# Protein abundance in untreated Methanobrevibacter olleyae pure cultures grown on H2/CO2 (1 to 263 of 1581)

Methanobrevibacter olleyae is a hydrogenotrophic methanogenic archaeon isolated from the sheep rumen. It reduces CO2 to methane using H2, through a pathway that carries one-carbon units on tetrahydromethanopterin and ends with methyl-coenzyme M reductase (MCR). These untreated cultures served as controls in a study of a methanogenesis inhibitor.

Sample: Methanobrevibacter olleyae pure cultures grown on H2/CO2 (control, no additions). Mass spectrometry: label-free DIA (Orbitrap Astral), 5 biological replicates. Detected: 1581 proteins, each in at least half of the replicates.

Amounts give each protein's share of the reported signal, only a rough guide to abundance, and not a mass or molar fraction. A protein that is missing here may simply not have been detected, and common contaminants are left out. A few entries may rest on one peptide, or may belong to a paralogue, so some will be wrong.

symbol	protein	abundance (%)
SAMN02910297_01732	Archaeal histone	4.5
SAMN02910297_00651	Uncharacterized protein	3.6
SAMN02910297_00549	Archaeal histone	2.4
SAMN02910297_00057	Methyl-coenzyme M reductase subunit gamma	2.4
SAMN02910297_00060	Methyl-coenzyme M reductase subunit beta	2.3
SAMN02910297_00056	Methyl-coenzyme M reductase subunit alpha	2.1
SAMN02910297_01620	Archaeal histone	2
SAMN02910297_01270	Archaeal histone	1.9
mer	5,10-methylenetetrahydromethanopterin reductase	1.5
SAMN02910297_00048	Tetrahydromethanopterin S-methyltransferase subunit H	1.4
SAMN02910297_00265	Redox-active disulfide protein	1.4
SAMN02910297_01600	Molybdenum-pterin binding domain-containing protein	1.2
SAMN02910297_01269	HSP20 family protein	1.2
tuf	Elongation factor 1-alpha	0.92
rpl12	Large ribosomal subunit protein P1	0.91
rad50	DNA double-strand break repair Rad50 ATPase	0.83
mtd	F420-dependent methylenetetrahydromethanopterin dehydrogenase	0.8
SAMN02910297_00729	Alcohol dehydrogenase (NADP+)	0.76
SAMN02910297_00260	PRC-barrel domain-containing protein	0.75
mch	Methenyltetrahydromethanopterin cyclohydrolase	0.74
SAMN02910297_00066	Glutathione peroxidase	0.72
SAMN02910297_00276	Thermosome	0.69
SAMN02910297_01589	Rubredoxin	0.69
YLM1_0946	NADPH-dependent F420 reductase NpdG	0.65
eif5a	Translation initiation factor 5A	0.65
fbp	Fructose-1,6-bisphosphate aldolase/phosphatase	0.62
dnaK	Chaperone protein DnaK	0.62
rpl7ae	Large ribosomal subunit protein eL8	0.57
SAMN02910297_01601	Molybdenum-pterin binding domain-containing protein	0.56
YLM1_1238	Amino acid ABC transporter substrate-binding protein	0.52
SAMN02910297_01587	Ferritin	0.5
SAMN02910297_00283	Hydroxymethylglutaryl-CoA synthase	0.47
SAMN02910297_00832	Metal-sulfur cluster biosynthetic enzyme	0.47
rpl30e	Large ribosomal subunit protein eL30	0.45
atpA	A-type ATP synthase subunit A	0.44
E7Z75_02860	Putative snRNP Sm-like protein	0.41
SAMN02910297_01132	Transcriptional regulator	0.4
ef1b	Elongation factor 1-beta	0.4
SAMN02910297_01663	Rubrerythrin	0.4
SAMN02910297_00041	F420-non-reducing hydrogenase subunit D	0.4
hcp	Hydroxylamine reductase	0.39
SAMN02910297_00357	acetate--CoA ligase (ADP-forming)	0.38
YLM1_1822	Copper ion binding protein	0.37
atpB	A-type ATP synthase subunit B	0.37
SAMN02910297_00038	4Fe-4S dicluster domain-containing protein	0.37
SAMN02910297_00643	Predicted cell division protein, SepF homolog, DUF552 family	0.36
pfdB	Prefoldin subunit beta	0.36
SAMN02910297_00970	Ferrous iron transport protein A	0.36
SAMN02910297_00907	UPF0145 protein SAMN02910297_00907	0.35
SAMN02910297_01248	Uncharacterized protein	0.35
SAMN02910297_00284	Acetyl-CoA C-acetyltransferase	0.35
SAMN02910297_00599	CoB--CoM heterodisulfide reductase iron-sulfur subunit A	0.34
SAMN02910297_01197	Carbonic anhydrase or acetyltransferase, isoleucine patch superfamily	0.33
gpsA	Glycerol-3-phosphate dehydrogenase [NAD(P)+]	0.33
SAMN02910297_00108	CBS domain-containing protein	0.32
rps24e	Small ribosomal subunit protein eS24	0.3
SAMN02910297_01314	Protein containing a metal-binding domain shared with formylmethanofuran dehydrogenase subunit E	0.29
SAMN02910297_01639	Desulfoferrodoxin Dfx	0.29
SAMN02910297_00410	Uncharacterized protein	0.29
atpE	A-type ATP synthase subunit E	0.29
hdrB	CoB--CoM heterodisulfide reductase subunit B	0.28
SAMN02910297_00984	Pyruvate synthase subunit PorC	0.28
rpl18a	Large ribosomal subunit protein eL20	0.28
SAMN02910297_00039	F420-non-reducing hydrogenase large subunit	0.27
SAMN02910297_00969	DUF1490 domain-containing protein	0.27
SAMN02910297_00530	SseB protein N-terminal domain-containing protein	0.27
SAMN02910297_00524	TPR repeat-containing protein	0.26
YLM1_0404	CoB--CoM heterodisulfide reductase subunit C HdrC	0.26
fae-hps	Bifunctional enzyme Fae/Hps	0.26
SAMN02910297_00069	Arsenate reductase	0.26
SAMN02910297_01763	peptidylprolyl isomerase	0.26
SAMN02910297_01412	Cupin 2 domain-containing protein	0.25
YLM1_1795	Magnesium chelatase subunit	0.25
rps17e	Small ribosomal subunit protein eS17	0.24
SAMN02910297_00332	Carbonic anhydrase	0.24
SAMN02910297_00892	A1A0 archaeal ATP synthase subunit H AhaH	0.24
SAMN02910297_00731	ABM family protein	0.23
SAMN02910297_01489	Coenzyme F420 hydrogenase subunit alpha	0.23
SAMN02910297_00801	4Fe-4S dicluster domain-containing protein	0.22
rps27ae	Small ribosomal subunit protein eS31	0.22
aroA'	2-amino-3,7-dideoxy-D-threo-hept-6-ulosonate synthase	0.22
ftr	Formylmethanofuran--tetrahydromethanopterin formyltransferase	0.22
YLM1_0813	Adhesin-like protein	0.22
rps15	Small ribosomal subunit protein uS15	0.21
YLM1_0751	Uncharacterized protein	0.21
nac	Nascent polypeptide-associated complex protein	0.21
rpl1	Large ribosomal subunit protein uL1	0.21
rps2	Small ribosomal subunit protein uS2	0.21
SAMN02910297_00988	Carbon-monoxide dehydrogenase iron sulfur subunit	0.21
SAMN02910297_00034	Peptidyl-prolyl cis-trans isomerase	0.2
mreB	Cell shape-determining protein MreB	0.2
SAMN02910297_00040	F420-non-reducing hydrogenase small subunit	0.2
eif2b	Translation initiation factor 2 subunit beta	0.2
SAMN02910297_00086	AsnC family transcriptional regulator	0.2
E7Z75_00480	CoB--CoM heterodisulfide reductase iron-sulfur subunit A	0.2
gch3	GTP cyclohydrolase III	0.2
SAMN02910297_00856	SAP domain-containing protein	0.2
SAMN02910297_00986	Pyruvate synthase subunit PorA	0.2
SAMN02910297_00541	UPF0147 protein SAMN02910297_00541	0.2
SAMN02910297_01568	Uncharacterized protein	0.2
YLM1_1543	Flavodoxin	0.19
SAMN02910297_01185	Nucleotide-binding universal stress protein, UspA family	0.19
rps10	Small ribosomal subunit protein uS10	0.19
YLM1_0033	Uncharacterized protein	0.18
psmB	Proteasome subunit beta	0.18
SAMN02910297_01432	DUF749 domain-containing protein	0.18
rps12	Small ribosomal subunit protein uS12	0.18
grpE	Protein GrpE	0.18
SAMN02910297_00344	Uncharacterized protein	0.18
dapA	4-hydroxy-tetrahydrodipicolinate synthase	0.18
YLM1_0885	Carboxymuconolactone decarboxylase family protein	0.18
guaAB	GMP synthase [glutamine-hydrolyzing] subunit B	0.18
gap	Glyceraldehyde-3-phosphate dehydrogenase	0.18
SAMN02910297_01433	CoB--CoM heterodisulfide reductase subunit B	0.17
pdxS	Pyridoxal 5'-phosphate synthase subunit PdxS	0.17
SAMN02910297_00987	Pyruvate ferredoxin oxidoreductase beta subunit	0.17
SAMN02910297_00611	Rubrerythrin	0.17
SAMN02910297_00417	4Fe-4S ferredoxin	0.17
atpF	A-type ATP synthase subunit F	0.17
tbp	TATA-box-binding protein	0.17
rpl23	Large ribosomal subunit protein uL23	0.17
mtrB	Tetrahydromethanopterin S-methyltransferase subunit B	0.17
SAMN02910297_00088	Putative zinc ribbon domain-containing protein	0.17
YLM1_0999	Adhesin-like protein with transglutaminase and PMBR domains	0.16
SAMN02910297_00912	Sporulation protein YlmC, PRC-barrel domain family	0.16
psmA	Proteasome subunit alpha	0.16
rpmC	Large ribosomal subunit protein uL29	0.16
ribH	6,7-dimethyl-8-ribityllumazine synthase	0.16
rpl11	Large ribosomal subunit protein uL11	0.16
mtrA	Tetrahydromethanopterin S-methyltransferase subunit A	0.16
SAMN02910297_00413	Formylmethanofuran dehydrogenase, subunit A	0.16
rpl24e	Large ribosomal subunit protein eL24	0.16
SAMN02910297_00042	FeS assembly protein SufBD	0.16
gfcR	Transcriptional regulator GfcR	0.15
SAMN02910297_00368	Uncharacterized spore protein YtfJ	0.15
SAMN02910297_00565	Bacterioferritin	0.15
SAMN02910297_00612	ArsR family transcriptional regulator	0.15
ftsZ	Cell division protein FtsZ	0.15
YLM1_0277	Uncharacterized protein	0.15
tpiA	Triosephosphate isomerase	0.14
rps19e	Small ribosomal subunit protein eS19	0.14
E7Z75_05730	ABC transporter substrate-binding protein	0.14
rps17	Small ribosomal subunit protein uS17	0.14
YLM1_1617	Uncharacterized protein	0.14
rpo4	DNA-directed RNA polymerase subunit Rpo4	0.14
SAMN02910297_01013	Rubrerythrin	0.13
SAMN02910297_00412	formylmethanofuran dehydrogenase	0.13
YLM1_1667	Formylmethanofuran dehydrogenase subunit E metal-binding domain-containing protein	0.13
rpl18e	Large ribosomal subunit protein eL18	0.13
SAMN02910297_00485	Adhesin-like protein	0.13
ilvC	Ketol-acid reductoisomerase (NADP(+))	0.13
SAMN02910297_01619	Threonine synthase	0.13
rpl31e	Large ribosomal subunit protein eL31	0.13
rpo5	DNA-directed RNA polymerase subunit Rpo5	0.13
hemL	Glutamate-1-semialdehyde 2,1-aminomutase	0.13
metG	Methionine--tRNA ligase	0.13
rpl6	Large ribosomal subunit protein uL6	0.13
SAMN02910297_00490	Endoglucanase	0.13
SAMN02910297_01180	DUF3467 domain-containing protein	0.13
SAMN02910297_01487	PepSY domain-containing protein	0.13
SAMN02910297_01183	6-pyruvoyltetrahydropterin/6-carboxytetrahydropterin synthase	0.13
SAMN02910297_01491	Coenzyme F420 hydrogenase subunit gamma	0.13
rps5	Small ribosomal subunit protein uS5	0.13
csl4	Exosome complex component Csl4	0.12
YLM1_0032	Molybdopterin-guanine dinucleotide biosynthesis protein B MobB	0.12
pfdA	Prefoldin subunit alpha	0.12
E7Z75_05275	4Fe-4S dicluster domain-containing protein	0.12
SAMN02910297_00985	Pyruvate synthase subunit PorD	0.12
thiM	Hydroxyethylthiazole kinase	0.12
SAMN02910297_00511	Uncharacterized protein	0.12
rrp42	Exosome complex component Rrp42	0.12
SAMN02910297_00719	Cys-rich peptide, TIGR04165 family	0.12
rps14	Small ribosomal subunit protein uS14	0.12
SAMN02910297_00407	Molybdate ABC transporter substrate-binding protein	0.12
rrp41	Exosome complex component Rrp41	0.12
SAMN02910297_01176	Cell division control protein Cdc48	0.12
rpl4	Large ribosomal subunit protein uL4	0.12
purP	5-formaminoimidazole-4-carboxamide-1-(beta)-D-ribofuranosyl 5'-monophosphate synthetase	0.12
SAMN02910297_00713	UTP--glucose-1-phosphate uridylyltransferase	0.12
rps28e	Small ribosomal subunit protein eS28	0.11
spt4	Transcription elongation factor Spt4	0.11
rps27e	Small ribosomal subunit protein eS27	0.11
YLM1_0433	Biotin-acetyl-CoA-carboxylase ligase BirA	0.11
SAMN02910297_01428	CBS domain-containing protein	0.11
spt5	Transcription elongation factor Spt5	0.11
hmd	5,10-methenyltetrahydromethanopterin hydrogenase	0.11
SAMN02910297_01768	ACT domain-containing protein	0.11
SAMN02910297_00620	CBS domain-containing protein	0.11
purS	Phosphoribosylformylglycinamidine synthase subunit PurS	0.11
purA	Adenylosuccinate synthetase	0.11
SAMN02910297_01389	LSM domain-containing protein	0.11
pcn	DNA polymerase sliding clamp	0.11
SAMN02910297_00016	Pyruvate carboxylase subunit B	0.11
YLM1_1347	Iron ABC transporter substrate-binding protein	0.11
rpl14	Large ribosomal subunit protein uL14	0.11
SAMN02910297_00172	ACT domain-containing protein	0.11
SAMN02910297_01614	Iron (Metal) dependent repressor, DtxR family	0.11
nusA	Probable transcription termination protein NusA	0.1
rpl24	Large ribosomal subunit protein uL24	0.1
SAMN02910297_00508	Geranylgeranylglyceryl phosphate synthase	0.1
SAMN02910297_01599	Molybdenum cofactor biosynthesis protein MoaE	0.1
fusA	Elongation factor 2	0.1
rps13	Small ribosomal subunit protein uS13	0.1
SAMN02910297_00423	Formate dehydrogenase alpha subunit FdhA	0.097
SAMN02910297_01488	Uncharacterized protein	0.097
YLM1_0203	Ferrous iron transport protein B	0.097
rpo10	DNA-directed RNA polymerase subunit Rpo10	0.097
argC	N-acetyl-gamma-glutamyl-phosphate reductase	0.096
SAMN02910297_00474	Homoserine dehydrogenase	0.095
SAMN02910297_00940	Adhesin-like protein	0.095
YLM1_0085	Aminotransferase class V family	0.094
atpD	A-type ATP synthase subunit D	0.093
SAMN02910297_01008	DUF2193 domain-containing protein	0.092
rpl18	Large ribosomal subunit protein uL18	0.092
SAMN02910297_00383	DNA-binding protein SAMN02910297_00383	0.092
YLM1_1084	Adhesin-like protein with transglutaminase domain protein	0.09
rpl30	Large ribosomal subunit protein uL30	0.089
SAMN02910297_00550	Uncharacterized protein	0.089
YLM1_0779	Adhesin-like protein	0.089
SAMN02910297_00411	Uncharacterized protein	0.088
SAMN02910297_00338	Uncharacterized conserved protein	0.088
SAMN02910297_00331	Iron-sulfur cluster carrier protein	0.088
trpB	Tryptophan synthase beta chain	0.087
SAMN02910297_00030	Phosphoenolpyruvate synthase	0.087
SAMN02910297_01575	Uncharacterized protein YpuA, DUF1002 family	0.087
E7Z75_06420	50S ribosomal protein L14e	0.087
rps3	Small ribosomal subunit protein uS3	0.086
YLM1_0162	Adhesin-like protein	0.086
SAMN02910297_00015	Myo-inositol-1-phosphate synthase	0.086
SAMN02910297_01552	Transcriptional regulator	0.085
SAMN02910297_00422	formate dehydrogenase (coenzyme F420)	0.084
SAMN02910297_00596	Replication factor A	0.084
SAMN02910297_00989	Fe-S-cluster-containing hydrogenase component 2	0.084
SAMN02910297_00116	Energy-converting hydrogenase B subunit N	0.083
adkA	Adenylate kinase	0.082
SAMN02910297_01111	Uncharacterized protein	0.082
SAMN02910297_00235	Methyl coenzyme M reductase system, component A2	0.082
SAMN02910297_01843	Proteasome assembly chaperone	0.081
pyrH	Uridylate kinase	0.081
rps8e	Small ribosomal subunit protein eS8	0.081
SAMN02910297_00470	TM2 domain-containing protein	0.08
SAMN02910297_01647	Transcriptional regulator	0.08
hisB	Imidazoleglycerol-phosphate dehydratase	0.079
YLM1_0757	Thoeris protein ThsB TIR-like domain-containing protein	0.079
srp19	Signal recognition particle 19 kDa protein	0.078
SAMN02910297_00973	Uncharacterized protein	0.078
SAMN02910297_00501	Uncharacterized protein	0.077
hisI	Phosphoribosyl-AMP cyclohydrolase	0.077
E7Z75_05675	ATP-grasp domain-containing protein	0.076
E7Z75_06865	DUF1610 domain-containing protein	0.076
SAMN02910297_00033	B box-type domain-containing protein	0.076
SAMN02910297_01727	Molybdenum cofactor biosynthesis protein MoaA-like protein	0.076
YLM1_0556	Uncharacterized protein	0.075
rpo7	DNA-directed RNA polymerase subunit Rpo7	0.074
YLM1_0375	Uncharacterized protein	0.074
YLM1_0814	Adhesin-like protein	0.074
guaB	Inosine-5'-monophosphate dehydrogenase	0.073
rpl10	Large ribosomal subunit protein uL10	0.073
SAMN02910297_01020	Ribosome maturation protein SDO1 homolog	0.073
E7Z75_07645	Uncharacterized protein	0.072
YLM1_0883	Flavodoxin/metallo-beta-lactamase domain-containing protein	0.072
hemC	Probable porphobilinogen deaminase	0.072
rps3ae	Small ribosomal subunit protein eS1	0.072

Archaeal histones and the MCR alpha, beta and gamma subunits are among the most abundant proteins. Close behind are other core methanogenesis enzymes: tetrahydromethanopterin S-methyltransferase subunit H, methylenetetrahydromethanopterin reductase (Mer), the F420-dependent dehydrogenase Mtd and the cyclohydrolase Mch. This is what one would expect of a cell whose energy metabolism rests on methane formation.